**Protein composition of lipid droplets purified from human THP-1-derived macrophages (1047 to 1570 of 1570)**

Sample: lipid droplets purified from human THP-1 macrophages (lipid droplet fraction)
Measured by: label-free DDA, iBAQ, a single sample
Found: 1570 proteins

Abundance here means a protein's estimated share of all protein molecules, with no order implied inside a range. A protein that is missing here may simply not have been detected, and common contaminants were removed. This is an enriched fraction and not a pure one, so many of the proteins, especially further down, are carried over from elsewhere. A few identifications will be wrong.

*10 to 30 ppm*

| Gene name | Annotated in |
| --- | --- |
| ALDH3B1/ALDH3B2 | cell membrane |
| ALDH6A1 | mitochondrion |
| ALG11 | endoplasmic reticulum |
| ALG6 | endoplasmic reticulum |
| ANKFY1 | cytoplasm and endosome membrane |
| ANO10 | cell membrane |
| APOL1 | secreted |
| APOOL | mitochondrion |
| ARFGAP2 | cytoplasm and Golgi |
| ARFGEF1 | cytoplasm and perinuclear region |
| ARHGAP25 |  |
| ARHGAP30 | cytoplasmic vesicle |
| ATAD1 | mitochondrion and peroxisome |
| ATP1B1 | cell membrane and apical cell membrane |
| BAK1 | mitochondrion |
| CALCOCO1 | cytoplasm and nucleus |
| CCDC134 | endoplasmic reticulum and secreted |
| CCPG1 | cytoplasmic granule membrane |
| CD300A | cell membrane |
| CIAO2B | nucleus and cytoplasm |
| CNOT1 | cytoplasm and p-body |
| CTSG | cell membrane and cytoplasmic granule |
| DDI2 | cytoplasm and cytosol |
| DTL | nucleus and cytoplasm |
| ELP6 | cytoplasm and nucleus |
| EMILIN2 | secreted and extracellular space |
| ENDOG | mitochondrion |
| ENG | cell membrane |
| F8A1 | cytoplasm and nucleus |
| FAM114A2 |  |
| FMNL2 | cytoplasm |
| GDE1 | cell membrane and cytoplasmic vesicle membrane |
| GDPD1 | cytoplasm and membrane |
| GGA2 | Golgi and endosome membrane |
| GIT1 | cytoplasm and synapse |
| GLG1 | Golgi and cytoplasm |
| GNAQ | cell membrane and Golgi |
| GOLGA7 | Golgi |
| GPKOW | nucleus |
| GRAMD4 | mitochondrion and endoplasmic reticulum |
| GSK3A |  |
| HACD2 | endoplasmic reticulum |
| HEATR5B | cytoplasm and perinuclear region |
| HPS6 | microsome membrane and cytoplasm |
| IRAK1 | cytoplasm and nucleus |
| IRAK2 |  |
| IRAK4 | cytoplasm |
| JUP | cell junction and adherens junction |
| LRRC40 |  |
| MAIP1 | mitochondrion |
| MAP2K7 | nucleus and cytoplasm |
| MAP4K4 | cytoplasm |
| MLST8 | lysosome and cytoplasm |
| MOSPD2 | endoplasmic reticulum |
| MROH1 | lysosome |
| MRPL30 | mitochondrion |
| MTRR | cytoplasm |
| NCF4 | cytoplasm and cytosol |
| NCKAP1 | cell membrane and cell projection |
| NIF3L1 | cytoplasm and nucleus |
| OGFRL1 |  |
| OSTM1 | lysosome |
| PAG1 | cell membrane |
| PDCL | cell projection and cilium |
| PEX13 | peroxisome |
| PIGU | endoplasmic reticulum |
| PLA2G15 | lysosome and secreted |
| PRCC | nucleus |
| PTGS2 | microsome membrane and endoplasmic reticulum |
| PTPN23 | nucleus and cytoplasm |
| PUS7 | nucleus |
| QPCTL | Golgi |
| RABGAP1L | cytoplasmic vesicle and early endosome |
| RIC8A | cytoplasm and cell cortex |
| RIPK3 | cytoplasm and cytosol |
| RIPOR1 | cytoplasm and Golgi |
| RRAS | cell membrane |
| RSAD2 | endoplasmic reticulum and Golgi |
| SELENOT | endoplasmic reticulum |
| SERINC1 | endoplasmic reticulum |
| SHC1 | cytoplasm and cell junction |
| SLC33A1 | endoplasmic reticulum |
| SMIM12 | membrane |
| SPNS1 | lysosome and mitochondrion |
| SPPL2A | late endosome membrane and lysosome |
| STX3 | apical cell membrane and nucleus |
| STX8 | membrane |
| TAPBPL | cell membrane and endoplasmic reticulum |
| TBK1 | cytoplasm |
| TEX2 | endoplasmic reticulum and nucleus |
| TMEM192 | lysosome and late endosome |
| TMEM245 | membrane |
| TOM1L1 | Golgi and endosome membrane |
| TPRKB | cytoplasm and cytosol |
| TRAPPC1 | Golgi and endoplasmic reticulum |
| TTC5 | nucleus and cytoplasm |
| UBE2D1 | cytoplasm |
| UBE4A | cytoplasm |
| UTP4 | nucleus and nucleolus |
| VTI1B | early endosome membrane and late endosome membrane |
| WDR36 | nucleus and nucleolus |
| ZC3HAV1 | cytoplasm and nucleus |
| ZNF462 | nucleus |

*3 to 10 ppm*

| Gene name | Annotated in |
| --- | --- |
| AARS2 | mitochondrion |
| ACAP2 | cell membrane and endosome membrane |
| ACOX3 | peroxisome |
| ADAM10 | cell membrane and Golgi |
| AGPAT4 | endoplasmic reticulum |
| AGT | secreted |
| AKT1S1 | cytoplasm and cytosol |
| ALG13 |  |
| ALKBH5 | nucleus |
| AMD1 |  |
| AMFR | endoplasmic reticulum |
| ANKRD13A | cell membrane and late endosome |
| AP5Z1 | cytoplasm and nucleus |
| APLP2 | cell membrane and nucleus |
| APOO | mitochondrion and secreted |
| APP | cell membrane and membrane |
| ARAF |  |
| ARFGAP3 | cytoplasm and Golgi |
| ARFIP1 | Golgi |
| ARHGAP9 |  |
| ARHGEF18 | cytoplasm and cytoskeleton |
| ARHGEF7 | cell junction and focal adhesion |
| ARSA | endoplasmic reticulum and lysosome |
| ASCC3 | nucleus and cytoplasm |
| ATP2B1/ATP2B2 | cell membrane and basolateral cell membrane |
| ATP9A | early endosome membrane and recycling endosome membrane |
| B3GLCT | endoplasmic reticulum |
| BORCS5 | lysosome |
| BSCL2 | endoplasmic reticulum and lipid droplet |
| C6orf47 |  |
| CCDC83 |  |
| CCDC88B | membrane and cytoplasm |
| CCDC9B |  |
| CCZ1/CCZ1B | lysosome |
| CD55 | cell membrane and secreted |
| CDCA7 | nucleus and cytoplasm |
| CDS2 | endoplasmic reticulum |
| CEBPB | nucleus and cytoplasm |
| CHD1 | nucleus and cytoplasm |
| CHUK | cytoplasm and nucleus |
| CLASP2 | cytoplasm and cytoskeleton |
| CLEC11A | cytoplasm and secreted |
| CLN3 | lysosome and late endosome |
| CLPTM1L | endoplasmic reticulum |
| CMTR2 | nucleus and cytoplasm |
| CNNM4 | cell membrane |
| CNOT3 | cytoplasm and nucleus |
| CNST | cell membrane and Golgi |
| COG1 | Golgi |
| COG4 | cytoplasm and cytosol |
| COG7 | Golgi |
| COL4A1 | secreted and extracellular space |
| COMMD8 | cytoplasm and nucleus |
| COPG2 | cytoplasm and cytosol |
| CPQ | endoplasmic reticulum and Golgi |
| CRELD1 | membrane |
| CRELD2 | endoplasmic reticulum |
| DAGLB | cell membrane |
| DDHD2 | cytoplasm and cytosol |
| DENND1C | cytoplasm and cytosol |
| DENND3 | cytoplasm |
| DENND4B | Golgi |
| DHRS7B | endoplasmic reticulum |
| DIAPH2 | cytoplasm and cytosol |
| DNAJB12 | endoplasmic reticulum and nucleus |
| DOLK | endoplasmic reticulum |
| DSP | cell junction and desmosome |
| ELL2 | nucleus |
| ENDOD1 | secreted |
| ERC1 | cytoplasm and cytoskeleton |
| ERI1 | cytoplasm and nucleus |
| EXOC6 | cytoplasm and perinuclear region |
| EXOC8 | cytoplasm and perinuclear region |
| F11R | cell junction and tight junction |
| FADS1 | endoplasmic reticulum and mitochondrion |
| FAM91A1 | Golgi and cytoplasmic vesicle |
| FGR | cell membrane and cell projection |
| FITM2 | endoplasmic reticulum |
| FKBP9 | endoplasmic reticulum |
| FLAD1 | mitochondrion and cytoplasm |
| FOXRED1 | mitochondrion |
| GBF1 | Golgi and endoplasmic reticulum |
| GBP4 | Golgi and cytoplasm |
| GCC2 | cytoplasm and Golgi |
| GET4 | cytoplasm and cytosol |
| GGCX | endoplasmic reticulum |
| GGPS1 | cytoplasm and perinuclear region |
| GID8 | cytoplasm and nucleus |
| GIT2 |  |
| GK5 | cytoplasm |
| GLTP | cytoplasm |
| GLUL | cytoplasm and cytosol |
| GOLGA3 | cytoplasm and Golgi |
| GOLGA5 | Golgi |
| GOLIM4 | Golgi and endosome membrane |
| GPC1 | cell membrane and endosome |
| GPHN | postsynaptic cell membrane and cell membrane |
| GPN1 | cytoplasm and nucleus |
| GPR89B/GPR89A | Golgi |
| HACL1 | peroxisome |
| HAX1 | mitochondrion and endoplasmic reticulum |
| HK3 |  |
| HLA-E | cell membrane and Golgi |
| HMMR | cell surface and cytoplasm |
| HSDL1 | mitochondrion |
| HSPA13 | microsome and endoplasmic reticulum |
| HTT | cytoplasm and nucleus |
| ICA1 | cytoplasm and cytosol |
| IKBKB | cytoplasm and nucleus |
| IPO11 | cytoplasm and nucleus |
| IPO13 | cytoplasm and nucleus |
| IQGAP3 |  |
| IRS2 | cytoplasm and cytosol |
| ITFG1 | secreted and membrane |
| ITPR2 | endoplasmic reticulum and cytoplasmic vesicle |
| KIAA0930 |  |
| LAMB1 | secreted and extracellular space |
| LAS1L | nucleus and nucleolus |
| LDLR | cell membrane and membrane |
| LMBRD1 | endoplasmic reticulum and lysosome |
| LPIN1 | cytoplasm and cytosol |
| LRP1 | cell membrane and membrane |
| LRRC57 | membrane |
| LRRFIP2 |  |
| MAP2K3 |  |
| MAP3K7 | cytoplasm and cell membrane |
| MARK2 | cell membrane and cytoplasm |
| MARVELD1 | cell membrane and cytoplasm |
| MFGE8 | membrane and secreted |
| MGAT1 | Golgi and cytoplasm |
| MICAL3 | cytoplasm and cell cortex |
| MIEF1 | mitochondrion |
| MMTAG2 |  |
| MRC2 | membrane |
| MSH6 | nucleus and chromosome |
| MTHFSD |  |
| MTMR14 | cytoplasm |
| MTOR | lysosome and endoplasmic reticulum |
| MTX1 | membrane and mitochondrion |
| MYO5B | cytoplasm |
| MYO9B | cytoplasm and cell cortex |
| NCDN | cytoplasm and cytosol |
| NDUFA7 | mitochondrion |
| NECTIN2 | cell membrane |
| NEFM/NEFL | cytoplasm and cytoskeleton |
| NEK6 | cytoplasm and nucleus |
| NOMO3/NOMO2 | endoplasmic reticulum |
| NPC1 | late endosome membrane and lysosome |
| NRP1 | secreted and mitochondrion |
| NT5C3A | cytoplasm and endoplasmic reticulum |
| ODR4 | membrane |
| OSBP | cytoplasm and cytosol |
| OSBPL3 | endoplasmic reticulum and cytoplasm |
| P2RX7 | cell membrane |
| PAFAH2 | cytoplasm and membrane |
| PCCB | mitochondrion |
| PDPK1/PDPK2P | cytoplasm and nucleus |
| PDXDC1 |  |
| PEX3 | peroxisome |
| PIGG | endoplasmic reticulum |
| PIK3AP1 | cytoplasm and cell membrane |
| PIK3C3 | midbody and late endosome |
| PLAU | secreted |
| PLXNB2 | cell membrane |
| POGLUT1 | endoplasmic reticulum |
| POGLUT3 | endoplasmic reticulum |
| POLG | mitochondrion |
| PPIC | cytoplasm |
| PPP6R2 | cytoplasm |
| PRKAA1 | cytoplasm and nucleus |
| PRKCI | cytoplasm and membrane |
| PRPSAP1 |  |
| PTDSS2 | endoplasmic reticulum |
| PTPN9 | cytoplasm |
| PTPRJ | cell membrane and cell projection |
| RAB27B | membrane and late endosome |
| RAB39A | cell membrane and cytoplasmic vesicle |
| RAB3A | cytoplasm and cytosol |
| RABGAP1 | cytoplasm and cytosol |
| RAPGEF1 | early endosome |
| RBM26 |  |
| RETREG2 | endoplasmic reticulum |
| SARAF | endoplasmic reticulum |
| SARM1 | cytoplasm and cell projection |
| SCRIB | cell membrane and cell junction |
| SCYL1 | cytoplasm and cytoskeleton |
| SEC11C | endoplasmic reticulum |
| SEC16A | endoplasmic reticulum and Golgi |
| SEC24D | cytoplasmic vesicle and copii-coated vesicle membrane |
| SHMT1 | cytoplasm |
| SHPK | cytoplasm |
| SLC12A6 | cell membrane and basolateral cell membrane |
| SLC1A4 | membrane and melanosome |
| SLC35E1 | membrane |
| SLC41A3/SLC41A1/SLC41A2 | mitochondrion |
| SLC66A2 | membrane |
| SMARCAL1 | nucleus |
| SMPD2 | cell membrane |
| SON | nucleus |
| SPAST | membrane and endoplasmic reticulum |
| SPRY2 | cytoplasm and cytoskeleton |
| SPRYD7 |  |
| SPTLC2 | endoplasmic reticulum |
| STAM2 | cytoplasm and early endosome membrane |
| STARD7 | mitochondrion |
| STAT5B | cytoplasm and nucleus |
| STK26 | cytoplasm and Golgi |
| STK38L | cytoplasm and cytoskeleton |
| STX10 | Golgi |
| SUDS3 | nucleus |
| SUPT6H | nucleus |
| SYTL2 | cytoplasm and cell membrane |
| SZT2 | lysosome and peroxisome |
| TAPT1 | cytoplasm and cytoskeleton |
| TBC1D1 | nucleus |
| TBC1D5 | endosome membrane and cytoplasmic vesicle |
| TBC1D8B | cytoplasm and cytosol |
| TCAF1 | cell membrane |
| TDRD9 | cytoplasm and nucleus |
| TELO2 | cytoplasm and membrane |
| TFIP11 | cytoplasm and nucleus |
| THEMIS2 | nucleus and cytoplasm |
| TLNRD1 |  |
| TM7SF3 | cell membrane |
| TMEM135 | mitochondrion and peroxisome |
| TMEM161A | membrane |
| TMEM214 | endoplasmic reticulum |
| TMEM63A | lysosome and early endosome membrane |
| TMEM87B | Golgi |
| TMEM97 | rough endoplasmic reticulum membrane and nucleus |
| TMUB2 | membrane |
| TOR1B | endoplasmic reticulum and nucleus |
| TPBG | cell membrane |
| TPST2 | Golgi |
| TRAF3IP3 | cell membrane and Golgi |
| TRIM26 | cytoplasm and nucleus |
| TRIO | cytoplasm and cell projection |
| TRPV2 | cell membrane and cytoplasm |
| TTC13 |  |
| TTC39C |  |
| TTYH3 | cell membrane |
| TUT4 | nucleus and cytoplasm |
| TXNDC15/CCDC93 | cell projection and cilium membrane |
| UBP1 | nucleus |
| UBXN6 | cytoplasm and cytosol |
| UFSP2 | endoplasmic reticulum and cytoplasm |
| URB1 | nucleus and nucleolus |
| USP20 | cytoplasm and endoplasmic reticulum |
| VPS13A | mitochondrion and endoplasmic reticulum |
| VPS37C | late endosome membrane |
| VPS51 | Golgi and recycling endosome |
| WDR81 | early endosome membrane and late endosome membrane |
| WDR91 | early endosome membrane and late endosome membrane |
| YME1L1 | mitochondrion |
| ZMIZ1 | nucleus and nucleoplasm |
| ZMYND8 | nucleus and chromosome |

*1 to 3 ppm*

| Symbol | Annotated in |
| --- | --- |
| ABHD15 | secreted |
| ACAD11 | peroxisome and mitochondrion |
| ACVR1B | cell membrane |
| ADAM9 | cell membrane and secreted |
| ALAS1 | mitochondrion |
| ALG9 | endoplasmic reticulum |
| ANKS1A | cytoplasm and cell projection |
| AP1G2 | Golgi and cytoplasmic vesicle membrane |
| APOBEC3G | cytoplasm and nucleus |
| ARAP3 | cytoplasm and cytoskeleton |
| ARHGEF17 |  |
| ATG16L1 | cytoplasm and preautophagosomal structure membrane |
| AVL9 | recycling endosome and membrane |
| BAG1 | nucleus and cytoplasm |
| BMP2K | nucleus |
| CASS4 | cytoplasm and cytoskeleton |
| CCNL1 | nucleus and nucleoplasm |
| CD22 | cell membrane |
| CHD2 | nucleus |
| CHKB |  |
| CHMP2B | cytoplasm and cytosol |
| COG5 | cytoplasm and cytosol |
| COG8 | Golgi |
| COL6A1 | secreted and extracellular space |
| CSF1R | cell membrane |
| DNAJB14 | endoplasmic reticulum and nucleus |
| DNM1 | cell membrane and membrane |
| DOCK5 | cytoplasm and cell membrane |
| DPY19L1 | endoplasmic reticulum |
| DPYD | cytoplasm |
| ENPP4 | cell membrane |
| ENTPD1 | membrane and caveola |
| EOGT | endoplasmic reticulum |
| ERBIN | cell junction and hemidesmosome |
| ERC2 | cytoplasm and synapse |
| ERCC4 | nucleus and chromosome |
| EYA3 | cytoplasm and nucleus |
| FANCI | nucleus and cytoplasm |
| GALNT1 | Golgi and secreted |
| GBP2 | cytoplasmic vesicle membrane and Golgi |
| GFM2 | mitochondrion |
| GGA3 | Golgi and endosome membrane |
| GTPBP6 |  |
| HAUS5 | cytoplasm and cytoskeleton |
| HCK | lysosome and membrane |
| HERC1 | membrane and cytoplasm |
| HPS5 | cytoplasm and cytosol |
| INTS6 | nucleus and chromosome |
| IRAK3 | cytoplasm and nucleus |
| JMJD1C | nucleus |
| KIF16B | cytoplasm and cytoskeleton |
| KIF18A | cell projection and ruffle |
| KLHL11 |  |
| LAMB3 | secreted and extracellular space |
| LONP2 | peroxisome |
| LRCH3 | cytoplasm |
| LRRC8A | cell membrane and lysosome |
| LYST | cytoplasm |
| MACF1 | cytoplasm and cytoskeleton |
| MACO1 | nucleus and cell projection |
| MAP2 | cytoplasm and cytoskeleton |
| MAP3K2/MAP3K3 | cytoplasm and nucleus |
| MAP3K5 | cytoplasm and endoplasmic reticulum |
| MAP4K5 | cytoplasm |
| MDN1 | nucleus and nucleolus |
| MICAL2 | nucleus and cytoplasm |
| MON2 | early endosome membrane |
| MTARC2 | mitochondrion and peroxisome |
| MTMR12 | cytoplasm and sarcoplasmic reticulum |
| MXRA7 | membrane |
| NCOA4 | cytoplasmic vesicle and autophagosome |
| NDC1 | nucleus and nuclear pore complex |
| NMNAT1 | nucleus |
| NOM1 | nucleus and nucleolus |
| NUP58 | nucleus and nuclear pore complex |
| OTUD5 | nucleus |
| OXR1 | mitochondrion |
| PHKB | cell membrane |
| PHRF1 |  |
| PNISR | nucleus |
| POLA1 | nucleus and cytoplasm |
| PPM1H | nucleus and cytoplasm |
| PXMP4 | peroxisome |
| RBBP8 | nucleus and chromosome |
| RHOT1 | mitochondrion |
| RPAP1 | nucleus |
| RPAP2 | cytoplasm and nucleus |
| RRN3/RRN3P2 | nucleus and nucleolus |
| SH3TC1 |  |
| SLC27A2 | endoplasmic reticulum and peroxisome |
| SLC2A13 | cell membrane |
| SLC30A9 | mitochondrion and nucleus |
| SLC9A6 | endosome membrane and recycling endosome membrane |
| SLFN11 | nucleus and chromosome |
| SLFN5 |  |
| SLMAP | cell membrane and sarcolemma |
| SNX30 | early endosome membrane |
| SPRED2 | cell membrane and cytoplasmic vesicle |
| STRIP1 | cytoplasm |
| STRIP2 | cytoplasm |
| SYNE2 | nucleus and sarcoplasmic reticulum membrane |
| SYNPO | cytoplasm and cytoskeleton |
| TAF5 | nucleus |
| TMEM63B | cell membrane and endoplasmic reticulum |
| TTI1 | cytoplasm |
| TUBA8 | cytoplasm and cytoskeleton |
| TXNIP | cytoplasm and nucleus |
| TYW1 |  |
| UBAP1 | cytoplasm and cytosol |
| UBE3C |  |
| UBE4B | cytoplasm and nucleus |
| VPS8 | early endosome |
| ZC3H12D | cytoplasm and p-body |
| ZFYVE1 | Golgi and endoplasmic reticulum |
| ZNF579 | nucleus |

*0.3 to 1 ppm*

| Gene name | Annotated in |
| --- | --- |
| ATG13 | cytoplasm and cytosol |
| ATG2B | preautophagosomal structure membrane and lipid droplet |
| BCAR3 | cytoplasm and cell junction |
| CENPE | chromosome and centromere |
| CFI | secreted and extracellular space |
| CHPF2 | Golgi |
| DDHD1 | cytoplasm |
| EDEM3 | endoplasmic reticulum |
| EPHB4 | cell membrane |
| FAM234A | membrane |
| FIG4 | endosome membrane |
| GOLGA6L7 |  |
| GPR107 | cell membrane and Golgi |
| GRAMD1A | endoplasmic reticulum and cell membrane |
| HERC2 | cytoplasm and cytoskeleton |
| HPS3 | cytoplasm and cytosol |
| IFIT5 | cell projection and ruffle membrane |
| ITPRID2 | cytoplasm |
| JADE3 |  |
| LRRC8D | cell membrane and endoplasmic reticulum |
| MELTF | cell membrane |
| MMS22L | nucleus and chromosome |
| MPDZ | cell membrane and apical cell membrane |
| NBEAL2 | endoplasmic reticulum |
| NOTCH2 | cell membrane and nucleus |
| OBSCN | cytoplasm and myofibril |
| OSBPL1A | late endosome |
| OSBPL5 | endoplasmic reticulum |
| PARP9 | cytoplasm and cytosol |
| PHYH | peroxisome |
| PIBF1 | cytoplasm and cytoskeleton |
| RICTOR | cell membrane and endoplasmic reticulum |
| SLC38A10 | membrane |
| SLC5A3 | apical cell membrane and basolateral cell membrane |
| SORL1 | Golgi and endosome membrane |
| TBC1D2B | early endosome |
| TIMELESS | nucleus and chromosome |
| TMEM131 | membrane |
| TPCN1 | lysosome and endosome membrane |
| TSC2 | lysosome and cytoplasm |
| USP34 |  |
| VPS13D |  |
| XRN1 | cytoplasm |
| ZFYVE16 | cytoplasm and early endosome membrane |

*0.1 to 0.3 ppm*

| Symbol | Annotated in |
| --- | --- |
| AP4E1 | Golgi |
| BLTP3B | cytoplasm and cytosol |
| SACS | cytoplasm |
| SPTA1 | cytoplasm and cytoskeleton |
| TLN2 | cytoplasm and cell junction |

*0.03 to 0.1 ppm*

| Gene | Annotated in |
| --- | --- |
| TBC1D4 | cytoplasm |